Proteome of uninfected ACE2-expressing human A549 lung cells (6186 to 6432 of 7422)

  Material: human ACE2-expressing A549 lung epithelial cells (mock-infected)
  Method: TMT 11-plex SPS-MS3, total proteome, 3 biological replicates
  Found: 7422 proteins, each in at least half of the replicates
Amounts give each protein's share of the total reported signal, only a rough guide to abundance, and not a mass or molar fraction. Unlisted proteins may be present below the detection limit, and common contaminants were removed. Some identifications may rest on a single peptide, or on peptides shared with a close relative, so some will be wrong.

SCYL3: 8.3 ppm; TRAPPC13: 8.3 ppm; SEC14L1: 8.3 ppm; BBS2: 8.3 ppm; PPCDC: 8.2 ppm; RBM15B: 8.2 ppm; CFB: 8.2 ppm; LIMK2: 8.2 ppm; ABT1: 8.2 ppm; NME7: 8.2 ppm; PANK2: 8.2 ppm; OMA1: 8.2 ppm; LGR4: 8.2 ppm; DPH6: 8.2 ppm; CEACAM1: 8.2 ppm; KDM5B: 8.1 ppm; CMTM4: 8.1 ppm; NDOR1: 8.1 ppm.
SLC25A46: 8.1 ppm; DNAH17: 8.1 ppm; ASAP3: 8.1 ppm; GLIPR1: 8.1 ppm; TBC1D22A: 8.1 ppm; DGKZ: 8.1 ppm; COL12A1: 8.1 ppm; WNT2B: 8.1 ppm; ZDHHC20: 8.1 ppm; CERS6: 8.1 ppm; TEPSIN: 8.1 ppm; RAD1: 8.1 ppm; PGPEP1: 8.1 ppm; AVIL: 8 ppm; RPS6KA4: 8 ppm; ZNF385D: 8 ppm; CNTNAP1: 8 ppm; CUL9: 8 ppm.
KEAP1: 8 ppm; ABCC5: 8 ppm; ANK1: 7.9 ppm; DEAF1: 7.9 ppm; RAD51AP1: 7.9 ppm; MYH16: 7.9 ppm; NDUFAF8: 7.9 ppm; MTMR3: 7.9 ppm; TAF8: 7.9 ppm; STEAP3: 7.9 ppm; MTR: 7.9 ppm; SPIDR: 7.9 ppm; POLE4: 7.9 ppm; F8A1: 7.9 ppm; HELZ2: 7.9 ppm; LPAR1: 7.9 ppm; NOP10: 7.9 ppm; CWC25: 7.8 ppm.
CCDC59: 7.8 ppm; RMND5A: 7.8 ppm; AURKB: 7.8 ppm; L3MBTL3: 7.8 ppm; ZCRB1: 7.8 ppm; EPCAM: 7.8 ppm; SKA2: 7.8 ppm; ZNRF3: 7.8 ppm; HDAC4: 7.8 ppm; PRODH: 7.8 ppm; RPAP1: 7.8 ppm; MAGI1: 7.8 ppm; PRR15: 7.7 ppm; CDC42SE2: 7.7 ppm; MAP3K10: 7.7 ppm; RBMS1: 7.7 ppm; WDR41: 7.7 ppm; MARVELD1: 7.7 ppm.
ZNF512B: 7.7 ppm; MT-ND4: 7.7 ppm; CA8: 7.7 ppm; FA2H: 7.6 ppm; CTNNBIP1: 7.6 ppm; PKP4: 7.6 ppm; C2orf76: 7.6 ppm; LCOR: 7.6 ppm; EMP2: 7.6 ppm; GPSM2: 7.5 ppm; TMEM131: 7.5 ppm; TM7SF3: 7.5 ppm; MED6: 7.5 ppm; CLN3: 7.5 ppm; PI4KB: 7.5 ppm; KCNB1: 7.5 ppm; TRMT13: 7.5 ppm; CDC45: 7.5 ppm.
RASEF: 7.5 ppm; R3HDM4: 7.5 ppm; DUSP16: 7.5 ppm; PRR14L: 7.5 ppm; ZFYVE1: 7.5 ppm; DAB2IP: 7.5 ppm; AMOTL2: 7.5 ppm; RREB1: 7.5 ppm; NABP2: 7.5 ppm; AGTPBP1: 7.5 ppm; GEMIN8: 7.5 ppm; CIR1: 7.5 ppm; DCP1B: 7.4 ppm; PLEKHF1: 7.4 ppm; NACC2: 7.4 ppm; AP4M1: 7.4 ppm; PLEKHO2: 7.4 ppm; HOMER1: 7.4 ppm.
WWP2: 7.4 ppm; VLDLR: 7.4 ppm; NSL1: 7.4 ppm; OTUD5: 7.4 ppm; RBM23: 7.4 ppm; KAT2A: 7.4 ppm; RAB3IP: 7.3 ppm; PLCL2: 7.3 ppm; BTBD9: 7.3 ppm; DIP2A: 7.3 ppm; LONP2: 7.3 ppm; PRDM11: 7.3 ppm; ARHGEF17: 7.3 ppm; CPNE7: 7.3 ppm; LSR: 7.3 ppm; USF1: 7.3 ppm; TMEM167A: 7.3 ppm; HFE: 7.3 ppm.
NDUFB1: 7.2 ppm; BCL7B: 7.2 ppm; GTPBP8: 7.2 ppm; CEACAM6: 7.2 ppm; STK38L: 7.2 ppm; SLC39A11: 7.2 ppm; HAUS2: 7.2 ppm; ARHGEF10L: 7.2 ppm; GTF2H2C: 7.2 ppm; PRDM15: 7.2 ppm; OAS1: 7.2 ppm; TLL2: 7.2 ppm; HNF4A: 7.1 ppm; MAFF: 7.1 ppm; CABIN1: 7.1 ppm; FMNL3: 7.1 ppm; TMEM223: 7.1 ppm; TSPAN4: 7.1 ppm.
RPAIN: 7.1 ppm; IRF2: 7.1 ppm; GLMP: 7.1 ppm; EPHB3: 7.1 ppm; PTPRG: 7.1 ppm; ADGRG1: 7.1 ppm; YAE1: 7.1 ppm; CKB: 7 ppm; ZNF518B: 7 ppm; TATDN2: 7 ppm; RIOK1: 7 ppm; CCDC117: 7 ppm; ABTB2: 7 ppm; FUCA1: 7 ppm; NRF1: 7 ppm; ICE1: 7 ppm; PPIP5K1: 6.9 ppm; TRIQK: 6.9 ppm.
ZNF740: 6.9 ppm; ABRAXAS1: 6.9 ppm; PIF1: 6.9 ppm; FIG4: 6.9 ppm; EEF1AKMT4: 6.9 ppm; KDM1B: 6.9 ppm; SSH1: 6.9 ppm; NCKIPSD: 6.9 ppm; KIF22: 6.9 ppm; PPP1R16A: 6.9 ppm; CEP250: 6.9 ppm; ARHGAP42: 6.9 ppm; CHAF1B: 6.9 ppm; TTC38: 6.8 ppm; R3HDM2: 6.8 ppm; MRPS21: 6.8 ppm; QPRT: 6.8 ppm; NR2F1: 6.8 ppm.
MAP3K2: 6.8 ppm; TMEM168: 6.8 ppm; NUDT12: 6.8 ppm; THAP11: 6.8 ppm; SAT2: 6.8 ppm; HOOK2: 6.8 ppm; DHRS2: 6.8 ppm; DIS3L: 6.8 ppm; RANBP17: 6.8 ppm; SYNGR1: 6.7 ppm; BLOC1S4: 6.7 ppm; RNF169: 6.7 ppm; CCL2: 6.7 ppm; BOLA1: 6.7 ppm; SLC6A6: 6.7 ppm; SLC9A7: 6.7 ppm; STEAP2: 6.7 ppm; NBDY: 6.7 ppm.
MRNIP: 6.7 ppm; TSPAN14: 6.7 ppm; PRDX2: 6.7 ppm; DYNC2I1: 6.7 ppm; INPP4A: 6.6 ppm; SELENOI: 6.6 ppm; TPCN1: 6.6 ppm; DAAM1: 6.6 ppm; PDE8A: 6.6 ppm; LRCH1: 6.6 ppm; FSIP2: 6.6 ppm; MEIS2: 6.6 ppm; TNFRSF1A: 6.6 ppm; AMD1: 6.6 ppm; MFN1: 6.6 ppm; FUT8: 6.6 ppm; PLSCR3: 6.6 ppm; PHLPP1: 6.5 ppm.
DHRS7B: 6.5 ppm; MAP1LC3A: 6.5 ppm; DDX60: 6.5 ppm; MT-CO1: 6.5 ppm; NAGPA: 6.5 ppm; SERPINF1: 6.5 ppm; GPAM: 6.5 ppm; PARP2: 6.5 ppm; MAPKAPK3: 6.5 ppm; FGFR1OP2: 6.4 ppm; LAMA3: 6.4 ppm; ANTKMT: 6.4 ppm; RNF185: 6.4 ppm; CPLX3: 6.4 ppm; SLC12A5: 6.4 ppm; CLK3: 6.3 ppm; OBSCN: 6.3 ppm; ZGPAT: 6.3 ppm.
REV3L: 6.3 ppm; CAPN15: 6.3 ppm; DUSP22: 6.3 ppm; RNF187: 6.3 ppm; ROS1: 6.3 ppm; TLE5: 6.3 ppm; TFPI: 6.3 ppm; ATP9B: 6.3 ppm; NEIL2: 6.3 ppm; CDC42BPG: 6.3 ppm; CD58: 6.3 ppm; MAPK7: 6.3 ppm; CMTR2: 6.3 ppm.